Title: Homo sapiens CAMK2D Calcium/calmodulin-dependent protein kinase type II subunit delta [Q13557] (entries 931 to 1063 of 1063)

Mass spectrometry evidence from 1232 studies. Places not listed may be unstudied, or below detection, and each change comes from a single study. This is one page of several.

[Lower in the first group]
- primary colorectal cancer tumour vs normal colon tissue — formalin-fixed paraffin-embedded tissue from colorectal cancer patients — 1.8× (n=16)
- primary colorectal carcinoma vs normal adjacent mucosa — colon tissue of patients with metastatic colorectal cancer — 2.1× (n=4)
- colorectal cancer tumor vs adjacent normal tissue — colon tissue from colorectal cancer patients — 1.6× (n=45)
- colorectal adenocarcinoma vs matched benign colonic mucosa — colorectal adenocarcinoma tissue of colorectal cancer patients vs colonic mucosa of colorectal cancer patients — 1.8× (n=15)
- 14 days of differentiation (PBS) vs undifferentiated — human neural stem cells differentiated in culture for 14 days vs human neural stem cells in culture — 1.5× (n=3)
- invasive carcinoma vs FOXJ1-negative epithelium — laser-microdissected epithelial cells from human fallopian tube lesions and high-grade serous carcinoma — 2.7× (n=6)
- BRG1 knockout after 8 months vs early time point — human HCT116 colorectal cancer cells — 1.6× (n=2)
- HNF4A DNA-binding domain deletion vs wild type, at day 9 — hepatic progenitor cells (day 9 of differentiation) derived from human embryonic stem cells — 2× (n=4)
- HCMV infection (72 h) vs mock, in wild-type cells — human HFF-1 foreskin fibroblasts — 1.5× (n=4)
- aneurysm tissue without thrombus vs control aorta — infrarenal abdominal aorta tissue from human adults — 1.6× (n=5)
- lesional psoriasis skin vs healthy control skin — laser-microdissected inner epidermis (excluding stratum corneum) of human skin biopsies — 1.7× (n=8)
- passage 0 vs day 17 of differentiation — human induced pluripotent stem cells differentiated into keratinocytes in culture — 2× (n=5)
- hepatocellular carcinoma tumor vs matched adjacent non-tumor tissue — liver tissue of hepatocellular carcinoma patients — 2.5× (n=8)
- LNCaP prostate cancer cells vs benign RWPE-1 cells, both in MEM — human LNCaP prostate cancer cells vs human RWPE-1 benign prostate epithelial cells — 2.8× (n=3)
- 10 nM R1881 vs ethanol vehicle — human LNCaP cells grown in charcoal-stripped serum medium — 2.4× (n=3)
- formalin-fixed paraffin-embedded vs fresh frozen preservation — WHO grade I meningioma tumour tissue from patients — 1.8× (n=8)
- CAF-induced MDSC vs immature dendritic cells — monocyte-derived myeloid cells from healthy human blood donors — 2.2× (n=3)
- IGF1 supplementation vs none, day 3 of differentiation — primary human myotubes differentiated in culture from skeletal muscle myoblasts in serum-free medium — 1.6× (n=4)
- signet ring carcinoma cells vs non-cancerous epithelial cells — laser-microdissected cells from formalin-fixed prostate tissue of a patient with signet ring cell carcinoma — 2.3× (n=3)
- hypoxia (1% O2, 24 h) vs normoxia (20% O2, 24 h) — primary proximal tubular epithelial cells cultured from human kidney — 1.4× (n=3)
- CTCF degradation by IAA (48 h) vs untreated — human SEM B-cell acute lymphoblastic leukemia cells carrying an auxin-inducible degron on CTCF — 1.4× (n=3)
- periprosthetic joint infection vs non-infectious arthroplasty failure — sonicate fluid from arthroplasty components removed at revision surgery from people — 1.6× (n=24)
- oxaliplatin vs untreated, both with OGT knockdown — human SW620 colorectal cancer cells — 2× (n=3)
- 32 °C vs 37 °C in non-silencing control cells — human U-2 OS osteosarcoma cells — 1.5× (n=4)
- H2O2 (60 min) vs untreated — chromatin fraction of human U2OS cells — 1.6× (n=4)
- reconditioning with whole blood vs decellularized — tissue-engineered human veins — 1.3× (n=15)
- etoposide-resistant WERI-ETOR vs parental WERI-RB1 — human WERI-RB1 retinoblastoma cells — 4.1× (n=5)

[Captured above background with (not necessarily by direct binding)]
- LNA phosphorothioate SSO pull-down vs beads alone — streptavidin bead pull-downs from lysates of differentiated human KM571 muscle cells — 5.1× (n=3)
- 2'MOE phosphorothioate SSO pull-down vs beads alone — streptavidin bead pull-downs from lysates of differentiated human KM571 muscle cells — 23× (n=3)
- tcDNA phosphorothioate SSO pull-down vs beads alone — streptavidin bead pull-downs from lysates of differentiated human KM571 muscle cells — 17× (n=3)
- tcDNA TSB-C1 pull-down vs beads alone — streptavidin bead pull-downs from lysates of differentiated human KM571 muscle cells — 22× (n=3)
- tcDNA TSB-T3 pull-down vs beads alone — streptavidin bead pull-downs from lysates of differentiated human KM571 muscle cells — 21× (n=3)
- FLAG-TurboID-UPF1 vs FLAG-TurboID alone, in SMG7 knockout cells with SMG5 knockdown — streptavidin pull-downs of biotinylated proteins from human Flp-In T-REx 293 cells expressing FLAG-TurboID constructs — quantified only in UPF1 KO+SMG5 KD (n=3)
- anti-pS65-Ub IP vs IgG isotype control IP — anti-ubiquitin-pS65 and control IgG immunoprecipitates from frontal cortex of Alzheimer's disease patients — quantified only in pS65-Ub IP (n=5)
- IQGAP3 promoter region 2 DNA pull-down vs control pull-down — biotinylated DNA pull-downs from nuclear extracts of human glioblastoma stem cells — 13× (n=2)
- anti-p62 immunoprecipitation vs IgG control, trisomy 13 cells with bafilomycin A1 — immunoprecipitates from human HCT116 colon carcinoma cells — quantified only in 13/3 p62 BafA1 (n=4)
- GFP-Scribble pull-down vs GFP alone — anti-GFP pull-downs from human HEK293 cells transfected with GFP or GFP-Scribble — quantified only in GFP-Scribble (n=3)
- APEX2-SEC12 vs APEX2 alone, in TECPR2 mutant cells — human 293T cells expressing APEX2 alone or APEX2-tagged ER exit site components — quantified only in MUT SEC12 (n=4)
- APEX2-SEC13 vs APEX2 alone, in TECPR2 mutant cells — human 293T cells expressing APEX2 alone or APEX2-tagged ER exit site components — quantified only in MUT SEC13 (n=4)
- APEX2-SEC16A vs APEX2 alone, in TECPR2 mutant cells — human 293T cells expressing APEX2 alone or APEX2-tagged ER exit site components — quantified only in MUT SEC16A (n=4)
- APEX2-SEC23A vs APEX2 alone, in TECPR2 mutant cells — human 293T cells expressing APEX2 alone or APEX2-tagged ER exit site components — quantified only in MUT SEC23A (n=4); this study has 2 more such comparisons
- HA-NS1 (F103/M106, G184) pull-down vs untransfected control — anti-HA pull-downs from human HEK293T cells — 2.7× (n=4)
- OPTN-BirA* pull-down vs BirA* alone — streptavidin pull-downs from human hTERT RPE-1 cells after biotin labelling — 2.4× (n=2)
- OPTN E50K-BirA* pull-down vs BirA* alone — streptavidin pull-downs from human hTERT RPE-1 cells after biotin labelling — 2.5× (n=2)
- PPP1CB-ALK pull-down vs empty vector pull-down — affinity purifications from immortalized normal human astrocytes — 2.2× (n=3)
- IFNAR2-TurboID vs Lyn11-GFP-TurboID, no IFN-α2 — streptavidin pull-downs of biotinylated proteins from human MRC-5/hTERT lung fibroblasts expressing TurboID fusions — 8.2× (n=3)
- XO44 probe vs no-probe vehicle — XO44 probe pull-downs from human MV4-11 cells — quantified only in Probe only (n=2)
- V5-CT45 pull-down vs V5 alone — anti-V5 pull-downs from human OVCAR5 ovarian cancer cells — 8.2× (n=3)
- surface biotinylation pull-down vs non-biotinylated control — KMT2A-rearranged B-cell precursor acute lymphoblastic leukemia patient-derived xenograft cells isolated from spleens of NSG mice — 2.9× (n=11)
- anti-KMT9α pull-down vs rabbit IgG — anti-rabbit IgG and antibody pull-downs from human PC-3M prostate cancer cells — quantified only in KMT9α IP (n=3)
- 3D spheres enriched for cancer stem cells vs adherent 2D culture — primary high-grade serous ovarian cancer cells derived from patient ascites and cultured ex vivo — 2.2× (n=10)
- APEX2-CCNF biotinylation with biotin-phenol vs without biotin-phenol — streptavidin pull-downs from human SH-SY5Y cells stably expressing myc-APEX2-CCNF — 2.8× (n=3)
- anti-phospho-STAT3 (Y705) pull-down vs IgG control pull-down, scrambled siRNA — pull-downs from human primary CD4+ T cells differentiated in culture into Th17 cells — quantified only in Scrambled pSTAT3 (n=4)
- endocytosed biotinylated capture vs control capture, hypoxia — streptavidin pull-downs from human U87MG glioma cells — 16× (n=3)

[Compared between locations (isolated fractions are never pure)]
- embryonal carcinoma cells vs foreskin fibroblasts — Homo sapiens — 19× lower (n=3)
- primary adipocytes vs stromal vascular fraction — Homo sapiens — 2× lower (n=7)
- anion exchange early peak vs protein extract — guanidine-HCl extracts of thoracic aortic aneurysm tissue from patients — 2.1× higher (n=3)
- density fraction 8 vs fraction 1 — extracellular vesicles isolated by density gradient from postmortem brain tissue of individuals with Alzheimer's disease — 1.9× higher (n=5)
- CAF secretome vs colorectal cancer cell secretome — Homo sapiens culture medium — 1.6× higher (n=9)
- nucleus vs cytosol, resting cells — Homo sapiens CD4+ T cells — 4.5× lower (n=3)
- membrane/organelle fraction vs cytosol, resting cells — Homo sapiens CD4+ T cells — 2.5× lower (n=3)
- CD8+ T cells vs B cells — Homo sapiens — 3.3× lower (n=4)
- nucleus vs cytoplasm in mock-infected cells — Homo sapiens cultured cells — 3.6× higher (n=4)
- cultured fibroblasts vs cultured keratinocytes — Homo sapiens — 2.7× higher (n=5)
- supermeres vs extracellular vesicle pellet, 2D culture — conditioned medium of human DiFi colorectal cancer cells — quantified only in EV pellet 2D (n=3)
- supermeres vs extracellular vesicle pellet, 3D culture — conditioned medium of human DiFi colorectal cancer cells — 5.8× lower (n=3)
- embryonic stem cells vs foreskin fibroblasts — Homo sapiens — quantified only in Fibroblasts (n=3)
- fibroblasts vs embryonic stem cells — Homo sapiens — 2.8× higher (n=3)
- fibroblastic foci vs IPF alveoli — laser-capture microdissected formalin-fixed lung tissue from humans — 2× higher (n=12)
- fibroblasts vs iPSCs — Homo sapiens — 8.9× higher (n=3)
- foreskin fibroblasts vs H9 embryonic stem cells — Homo sapiens — 5.7× higher (n=3)
- foreskin fibroblasts vs HS980 embryonic stem cells — Homo sapiens — 4.3× higher (n=3)
- nuclear vs cytoplasmic fraction, mock-infected — Homo sapiens foreskin fibroblasts — 3.6× lower (n=3)
- hepatic stellate cells vs hepatocytes — Homo sapiens — 1.9× higher (n=3)
- HepG2 cells vs PH5CH hepatocytes — Homo sapiens — 2.7× higher (n=3)
- HLE cells vs PH5CH hepatocytes — Homo sapiens — 2.1× higher (n=3)
- HT-29 cells vs iPSCs — Homo sapiens — 8.5× higher (n=3)
- Huh-7 Lunet hepatoma cells vs HEK293 cells — Homo sapiens — 3.5× higher (n=4)
- HUVECs vs iPSCs — Homo sapiens — 6.2× higher (n=3)
- KURAMOCHI vs OVSAHO cells — Homo sapiens — 3.1× higher (n=6)
- KURAMOCHI vs NIHOVCAR3 cells — Homo sapiens — 1.8× higher (n=6)
- KURAMOCHI vs CAOV3 cells — Homo sapiens — 1.5× higher (n=6)
- CD44-negative GLAST-negative oligodendrocyte-like cells vs CD44-positive GLAST-positive astrocyte-like cells — sorted cells of the IDH1-mutant astrocytoma-derived line LGG275 after growth factor withdrawal — 2.2× lower (n=3)
- MoVes vs small EVs — extracellular vesicles from human MDA-MB-231 breast cancer cells — 2.1× lower (n=3)
- islets vs exocrine tissue, non-pregnant — Homo sapiens — 2× higher (n=6)
- RS4;11 B-ALL cells vs EBV B lymphoblastoid cells — Homo sapiens cell surface — 16× higher (n=3)
- large extracellular vesicles vs cell lysate — human SW620 colorectal cancer cells — 2.6× higher (n=3)
- small membrane-bound remnants vs cell lysate — human SW620 colorectal cancer cells — 4.8× higher (n=3)
- fibroblast-like synoviocytes vs mesenchymal stromal cells — Homo sapiens — 2.1× higher (n=5)
- whole adipose tissue vs stromal vascular fraction — Homo sapiens — 1.5× lower (n=7)

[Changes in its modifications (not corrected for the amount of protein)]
- K322 acetylation (Q13557): HDAC3 knockout with catalytically inactive HDAC3 vs wild type — human HAP1 cells — 1.7× higher (n=3)
- K43 acetylation (Q13557): HDAC3 knockout with catalytically inactive HDAC3 vs wild type — human HAP1 cells — 1.5× higher (n=3)
- K461 acetylation (Q13557): HDAC3 knockout with catalytically inactive HDAC3 vs wild type — human HAP1 cells — 1.4× higher (n=3)
- K69 acetylation (Q13557): HDAC3 knockout with catalytically inactive HDAC3 vs wild type — human HAP1 cells — 1.4× higher (n=3)
- S315 phosphorylation (Q13557): 10% serum (10 min) vs untreated — human DLD-1 cells — 9.3× lower (n=4)
- S315 phosphorylation (Q13557): advanced heart failure vs non-failing control — left ventricle myocardium of adult humans — 2.2× lower (n=8)
- S315 phosphorylation (Q13557): 2 µM rosiglitazone vs solvent control — differentiated human SGBS adipocytes at day 12 — 3.6× higher (n=4)
- S315 phosphorylation (Q13557): differentiated adipocytes (solvent) vs preadipocytes — differentiated human SGBS adipocytes at day 12 vs human SGBS preadipocytes — quantified only in solvent (n=4)
- S319 phosphorylation (Q13557): 2 µM rosiglitazone vs solvent control — differentiated human SGBS adipocytes at day 12 — 1.7× higher (n=4)
- S319 phosphorylation (Q13557): LB-100 (4 µM, 12 h) vs untreated — human SW-480 colorectal adenocarcinoma cells — 4.7× higher (n=4)
- S330 phosphorylation (Q13557): CRP-XL (10 µg/ml, 5 min) vs resting — washed blood platelets from healthy adult volunteers — 4.1× higher (n=5)
- S330 phosphorylation (Q13557): 10% serum (10 min) vs untreated — human cardiac myocytes (HCM) in culture — 1.7× higher (n=4)
- S330 phosphorylation (Q13557): bFGF (50 ng/ml, 5 min) vs PBS, both with DMSO pretreatment — human D425 medulloblastoma cells — 1.3× higher (n=3)
- S330 phosphorylation (Q13557): bFGF (50 ng/ml, 5 min) vs PBS, both with Prostetin pretreatment — human D425 medulloblastoma cells — 1.4× higher (n=3)
- S330 phosphorylation (Q13557): 2 µM rosiglitazone vs solvent control — differentiated human SGBS adipocytes at day 12 — 2.8× higher (n=4)
- S333 phosphorylation (Q13557): brigatinib (2.5 µM, 1 h) vs untreated — human OVCAR-8 ovarian cancer cells — 2.7× lower (n=3)
- S333 phosphorylation (Q13557): brigatinib (2.5 µM, 24 h) vs untreated — human OVCAR-8 ovarian cancer cells — 3× lower (n=3)
- S472 phosphorylation (Q13557): vvDD-IL2 vaccinia virus infection vs mock — human PANC-1 pancreatic carcinoma cells — 1.5× higher (n=4)
- S472 phosphorylation (Q13557): DYRK1B-SFB overexpression (doxycycline, 36 h) vs DYRK1B control line — human RPE1 epithelial cells — 3.3× higher (n=2)
- S472 phosphorylation (Q13557): DYRK1A(WT)-SFB overexpression vs parental — human RPE-1 retinal pigment epithelial cells — 6.4× higher (n=4)
- S472 phosphorylation (Q13557): kinase-dead DYRK1A(K188R)-SFB vs wild-type DYRK1A-SFB overexpression — human RPE-1 retinal pigment epithelial cells — 7.6× lower (n=4)
- S494 phosphorylation (Q13557): 10% serum (10 min) vs untreated — human BT-474 cells — 6.5× lower (n=4)
- S494 phosphorylation (Q13557): 10% serum (10 min) vs untreated — human DLD-1 cells — 3.5× lower (n=4)
- S494 phosphorylation (Q13557): 10% serum (10 min) vs untreated — human ML-1 cells — 2.5× lower (n=4)
- T287 phosphorylation (Q13557): 30 min anti-IgM stimulation vs unstimulated, both with DMSO solvent — human BL-2 Burkitt lymphoma cells — 4.2× lower (n=2)
- T287 phosphorylation (Q13557): palbociclib-resistant vs palbociclib-sensitive, both LTED in oestrogen-deprived medium — human MCF7 breast cancer cells — 9.7× higher (n=3)
- T287 phosphorylation (Q13557): cisplatin for 24 h vs untreated, V5-CT45 cells — human OVCAR5 ovarian cancer cells — 2.2× lower (n=4)
- T287 phosphorylation (Q13557): kinase-dead DYRK1A(K188R)-SFB vs wild-type DYRK1A-SFB overexpression — human RPE-1 retinal pigment epithelial cells — 1.3× lower (n=4)
- T287 phosphorylation (Q13557): differentiated adipocytes (solvent) vs preadipocytes — differentiated human SGBS adipocytes at day 12 vs human SGBS preadipocytes — 1.9× lower (n=4)
- T311 phosphorylation (Q13557): 10% serum (10 min) vs untreated — human BT-474 cells — 8.2× lower (n=4)
- T311 phosphorylation (Q13557): 10% serum (10 min) vs untreated — human DLD-1 cells — 44× lower (n=4)
- T331 phosphorylation (Q13557): CT45 siRNA vs control siRNA, untreated — human 59M ovarian cancer cells — 6.2× higher (n=4)
- T331 phosphorylation (Q13557): brigatinib (2.5 µM, 24 h) vs untreated — human OVCAR-8 ovarian cancer cells — 3.5× lower (n=3)
- T336 phosphorylation (Q13557): 30 min anti-IgM stimulation vs unstimulated, both with DMSO solvent — human BL-2 Burkitt lymphoma cells — 1.6× higher (n=2)
- T336 phosphorylation (Q13557): brigatinib (2.5 µM, 1 h) vs untreated — human OVCAR-8 ovarian cancer cells — 1.7× lower (n=3)
- T336 phosphorylation (Q13557): vvDD-IL2 vaccinia virus infection vs mock — human PANC-1 pancreatic carcinoma cells — 1.3× higher (n=4)
- T337 phosphorylation (Q13557): CT45 siRNA vs control siRNA, untreated — human 59M ovarian cancer cells — 1.7× higher (n=4)
- T337 phosphorylation (Q13557): 30 min anti-IgM stimulation vs unstimulated, both with DMSO solvent — human BL-2 Burkitt lymphoma cells — 1.4× higher (n=2)
- T337 phosphorylation (Q13557): monkeypox virus infection (24 h) vs mock — human foreskin fibroblast HFF-1 cells — 2.4× higher (n=5)
- T337 phosphorylation (Q13557): palbociclib-resistant vs palbociclib-sensitive, both LTED in oestrogen-deprived medium — human MCF7 breast cancer cells — 17× higher (n=3)
- T337 phosphorylation (Q13557): MRTX1257 (24 h) vs DMSO — human MIA PaCa-2 pancreatic cancer cells — 1.4× higher (n=4)
- T337 phosphorylation (Q13557): okadaic acid vs untreated — human retinal pigment epithelial cells — 1.5× higher (n=3)
- T337 phosphorylation (Q13557): 2 µM rosiglitazone vs solvent control — differentiated human SGBS adipocytes at day 12 — 1.8× higher (n=4)